PF3D7_0828300 – Uncharacterized protein in Plasmodium falciparum

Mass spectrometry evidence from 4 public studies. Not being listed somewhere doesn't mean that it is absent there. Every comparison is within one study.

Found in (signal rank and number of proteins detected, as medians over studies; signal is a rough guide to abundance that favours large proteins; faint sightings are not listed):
cultured cells (Plasmodium falciparum with Homo sapiens); no. 1100 of 2500 (1 study)
cultured cells; no. 1600 of 3800 (2 studies, 1300 to 1800)
gametocytes; no. 1900 of 4300 (1 study)
asexual blood stage (Plasmodium falciparum with Homo sapiens); no. 3100 of 5900 (1 study)

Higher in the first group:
Plasmodium falciparum gametocytes in cultured human red blood cells | GD1 knockout vs wild type, day 5 | 1.7-fold (n=5)

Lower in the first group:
Plasmodium falciparum IGP2 gametocytes in cultured human red blood cells | DPL deletion vs wild type, day 12 | 1.9-fold (n=4)